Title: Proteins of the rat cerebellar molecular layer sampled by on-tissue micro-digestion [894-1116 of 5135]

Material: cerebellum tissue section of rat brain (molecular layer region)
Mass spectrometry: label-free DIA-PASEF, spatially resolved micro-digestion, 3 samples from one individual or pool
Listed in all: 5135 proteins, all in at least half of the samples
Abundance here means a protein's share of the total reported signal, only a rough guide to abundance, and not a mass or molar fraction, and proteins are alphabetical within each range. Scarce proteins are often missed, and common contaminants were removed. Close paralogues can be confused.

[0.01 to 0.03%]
Gene name	Description
Ablim1	Actin-binding LIM protein 1
Aco1	Cytoplasmic aconitate hydratase
Acot2	Acyl-coenzyme A thioesterase 2, mitochondrial
Acot9	Acyl-CoA thioesterase 9
Acsf2	Medium-chain acyl-CoA ligase ACSF2, mitochondrial
Actn4	Alpha-actinin-4
Adcy1	adenylate cyclase
Adsl	Adenylosuccinate lyase
Ahcy	Adenosylhomocysteinase
Ahsa1	Activator of 90 kDa heat shock protein ATPase homolog 1
Aifm3	Apoptosis-inducing factor 3
Aldh3a2	Aldehyde dehydrogenase family 3 member A2
Als2	Alsin
Ap1m1	AP-1 complex subunit mu-1
Ap3b2	AP-3 complex subunit beta
Ap3s1	AP complex subunit sigma
Api5	Apoptosis inhibitor 5
Asrgl1	Isoaspartyl peptidase/L-asparaginase
Atp1b3	Sodium/potassium-transporting ATPase subunit beta-3
Atp5if1	ATPase inhibitor, mitochondrial
Atp5pf	ATP synthase peripheral stalk subunit F6, mitochondrial
Basp1	Brain acid soluble protein 1
Bcan	Brevican core protein
Blmh	Bleomycin hydrolase
Blvra	Biliverdin reductase A
Brox	BRO1 domain-containing protein BROX
Ca1	Carbonic anhydrase 1
Cacna2d1	Voltage-dependent calcium channel subunit alpha-2/delta-1
Camkk2	Calcium/calmodulin-dependent protein kinase kinase 2
Capn2	Calpain-2 catalytic subunit
Caprin1	Caprin-1
Caskin1	Caskin-1
Cast	Calpastatin
Cdc42ep1	Cdc42 effector protein 1
Cdh15	Cadherin-15
Chmp4b	Charged multivesicular body protein 4B
Cnpy2	Canopy 2 homolog (Zebrafish)
Coasy	Bifunctional coenzyme A synthase
Crat	Carnitine O-acetyltransferase
Crkl	Crk-like protein
Csnk1d	Casein kinase I isoform delta
Ctnna2	Catenin alpha-2
Cyb5r3	NADH-cytochrome b5 reductase 3
Cyfip1	Cytoplasmic FMR1-interacting protein
Dao	D-amino-acid oxidase
Dip2b	Disco-interacting protein 2 homolog B
Diras2	DIRAS family GTPase 2
Dnaja2	DnaJ homolog subfamily A member 2
Dpp7	Dipeptidyl peptidase 2
Dtd1	D-aminoacyl-tRNA deacylase
Dusp3	Dual specificity protein phosphatase
Echs1	Enoyl-CoA hydratase, mitochondrial
Eif3c	Eukaryotic translation initiation factor 3 subunit C
Eif3h	Eukaryotic translation initiation factor 3 subunit H
Eif4g1	Eukaryotic translation initiation factor 4 gamma 1
Elavl3	ELAV-like protein
Eloc	Elongin-C
Elp5	Elongator complex protein 5
Epm2aip1	RCG25289
Eps15l1	Epidermal growth factor receptor substrate 15-like 1
Erc1	ELKS/Rab6-interacting/CAST family member 1
Etf1	Eukaryotic peptide chain release factor subunit 1
Etfdh	Electron transfer flavoprotein-ubiquinone oxidoreductase, mitochondrial
Exoc8	Exocyst complex component 8
Fam107b	Protein FAM107B
Fam162a	Protein FAM162A
Fam98a	Protein FAM98A
Fgf2	Fibroblast growth factor 2
Flot2	Flotillin-2
Fxr1	RNA-binding protein FXR1
Gabra1	Gamma-aminobutyric acid receptor subunit alpha-1
Gabrb2	Gamma-aminobutyric acid receptor subunit beta-2
Galm	Galactose mutarotase
Gars1	Glycine--tRNA ligase
Gclc	Glutamate--cysteine ligase catalytic subunit
Gk	Glycerol kinase
Gmps	GMP synthase [glutamine-hydrolyzing]
Gna11	Guanine nucleotide-binding protein subunit alpha-11
Gna13	Guanine nucleotide-binding protein subunit alpha-13
Gopc	Golgi-associated PDZ and coiled-coil motif-containing protein
Gpm6b	Glycoprotein m6b
Gpr37l1	G-protein coupled receptor 37-like 1
Gprin1	G protein-regulated inducer of neurite outgrowth 1
Gria1	Glutamate receptor 1
Gria2	Glutamate receptor 2
Gria3	Glutamate receptor 3
Gria4	Glutamate receptor 4
Gstz1	Maleylacetoacetate isomerase
Hars1	Histidine--tRNA ligase, cytoplasmic
Hcfc1	Host cell factor 1
Hibadh	3-hydroxyisobutyrate dehydrogenase, mitochondrial
Hist3h2ba	Histone H2B
Hmgb3	High mobility group box 3 like 1
Hnrnpll	Heterogeneous nuclear ribonucleoprotein L-like
Hycc2	Hyccin PI4KA lipid kinase complex subunit 2
Iah1	Isoamyl acetate-hydrolyzing esterase 1 homolog
Iars1	Isoleucine--tRNA ligase, cytoplasmic
Iars2	Isoleucine--tRNA ligase, mitochondrial
Inpp5a	Inositol polyphosphate-5-phosphatase A
Kcnd2	A-type voltage-gated potassium channel KCND2
Kctd12	Potassium channel tetramerization domain containing 12
Kif2a	Kinesin-like protein KIF2A
Klc2	Kinesin light chain
L1cam	Neural cell adhesion molecule L1
Lmnb2	Lamin B2
Lrpprc	Leucine-rich PPR motif-containing protein, mitochondrial
Lrrc57	Leucine-rich repeat-containing protein 57
Lta4h	Leukotriene A-4 hydrolase
Lztfl1	Leucine zipper transcription factor-like protein 1
Map1lc3b	Microtubule-associated protein 1 light chain 3 beta
Mcu	Calcium uniporter protein
Me1	NADP-dependent malic enzyme
Mecp2	Methyl-CpG-binding protein 2
Mmut	Methylmalonyl-CoA mutase, mitochondrial
Mpc1	Mitochondrial pyruvate carrier 1
Mpst	3-mercaptopyruvate sulfurtransferase
Mrpl12	Large ribosomal subunit protein bL12m
Msn	Moesin
Mtx2	Metaxin-2
Mug1	Murinoglobulin-1
Nans	N-acetylneuraminate-9-phosphate synthase
Nckap1	Nck-associated protein 1
Nlgn2	Neuroligin-2
Nlgn3	Neuroligin-3
Nmral1	NmrA-like family domain-containing protein 1
Nmt1	Glycylpeptide N-tetradecanoyltransferase 1
Nova1	RNA-binding protein Nova-1
Nqo1	NAD(P)H dehydrogenase [quinone] 1
Ogt	UDP-N-acetylglucosamine--peptide N-acetylglucosaminyltransferase 110 kDa subunit
Opa1	Dynamin-like GTPase OPA1, mitochondrial
Oplah	5-oxoprolinase
Oxr1	Oxidation resistance protein 1
Pacsin2	Protein kinase C and casein kinase substrate in neurons 2 protein
Pak2	Serine/threonine-protein kinase PAK 2
Pcnp	PEST proteolytic signal-containing nuclear protein
Pcsk1n	ProSAAS
Pdcd10	Programmed cell death protein 10
Pdcd6ip	Programmed cell death 6-interacting protein
Pdk3	Protein-serine/threonine kinase
Pgrmc1	Membrane-associated progesterone receptor component 1
Pip4k2b	Phosphatidylinositol 5-phosphate 4-kinase type-2 beta
Pitpnm1	Membrane-associated phosphatidylinositol transfer protein 1
Plcxd3	Similar to RIKEN cDNA B130016O10 gene (Predicted)
Pls3	Plastin-3
Ppid	Peptidyl-prolyl cis-trans isomerase D
Ppp2r2a	Serine/threonine-protein phosphatase 2A 55 kDa regulatory subunit B alpha isoform
Praf2	PRA1 family protein
Prkar2a	cAMP-dependent protein kinase type II-alpha regulatory subunit
Prkca	Protein kinase C alpha type
Prpf8	Pre-mRNA-processing-splicing factor 8
Prune2	Protein prune homolog 2
Psat1	Phosphoserine aminotransferase
Psd3	Pleckstrin and Sec7 domain containing 3
Psma5	Proteasome subunit alpha type-5
Psmb1	Proteasome subunit beta type-1
Psmc2	26S proteasome regulatory subunit 7
Psmc4	26S proteasome regulatory subunit 6B
Psmd1	26S proteasome non-ATPase regulatory subunit 1
Psmd14	Proteasome (Prosome, macropain) 26S subunit, non-ATPase, 14
Psmd2	26S proteasome non-ATPase regulatory subunit 2
Psmd5	26S proteasome non-ATPase regulatory subunit 5
Psmd6	26S proteasome non-ATPase regulatory subunit 6
Psmd9	26S proteasome non-ATPase regulatory subunit 9
Ranbp1	RAN binding protein 1
Rbm39	RNA binding motif protein 39
Rcc1	Regulator of chromosome condensation 1
Rgs8	Regulator of G-protein signaling 8
Rpl19	Large ribosomal subunit protein eL19
Rpl3	Large ribosomal subunit protein uL3
Rpl7	Large ribosomal subunit protein uL30
Rpn1	Dolichyl-diphosphooligosaccharide--protein glycosyltransferase subunit 1
Rps10	Small ribosomal subunit protein eS10
Rps23	Small ribosomal subunit protein uS12
Rps4x	Small ribosomal subunit protein eS4
Rps7	Small ribosomal subunit protein eS7
Rtraf	RNA transcription, translation and transport factor protein
Ruvbl1	RuvB-like 1
Sar1a	small monomeric GTPase
Sbf1	SET binding factor 1
Scamp5	Secretory carrier-associated membrane protein 5
Sec23a	Protein transport protein SEC23
Selenom	Selenoprotein M
Septin6	Septin
Serbp1	SERPINE1 mRNA-binding protein 1
Serpina3k	Serine protease inhibitor A3K
Serpina3l	Serine protease inhibitor A3L
Sgip1	SH3-containing GRB2-like protein 3-interacting protein 1
Sh3glb1	Endophilin-B1
Shisa6	Shisa family member 6
Shmt2	Serine hydroxymethyltransferase
Skp1	S-phase kinase-associated protein 1
Slc2a3	Solute carrier family 2, facilitated glucose transporter member 3
Slc7a14	Solute carrier family 7, member 14
Sms	Spermine synthase
Snx1	Sorting nexin-1
Snx27	Sorting nexin-27
Srrm2	Serine/arginine repetitive matrix 2
Srsf1	Serine/arginine-rich splicing factor 1
Srsf2	Serine/arginine-rich splicing factor 2
Stx7	Syntaxin-7
Suclg2	Succinate--CoA ligase [GDP-forming] subunit beta, mitochondrial
Sv2b	Synaptic vesicle glycoprotein 2B
Tbcb	Tubulin-folding cofactor B
Tcea1	Transcription elongation factor A protein 1
Tfam	Transcription factor A, mitochondrial
Thop1	Thimet oligopeptidase
Timm50	Mitochondrial import inner membrane translocase subunit TIM50
Tln2	
Tmem65	Transmembrane protein 65
Tmod2	Tropomodulin-2
Tmx2	Thioredoxin-related transmembrane protein 2
Tpd52l1	TPD52 like 1
Tpm3	Tropomyosin alpha-3 chain
Tpp2	Tripeptidyl-peptidase 2
Txnrd1	Thioredoxin reductase 1, cytoplasmic
Ube2o	(E3-independent) E2 ubiquitin-conjugating enzyme
Ube2v1	Ubiquitin conjugating enzyme E2 V1
Ubxn1	UBX domain-containing protein 1
Unc13a	Protein unc-13 homolog A
Vps29	Vacuolar protein sorting-associated protein 29
Vps4a	Vacuolar protein sorting-associated protein 4A
Xpnpep1	Xaa-Pro aminopeptidase 1
Yars1	Tyrosine--tRNA ligase, cytoplasmic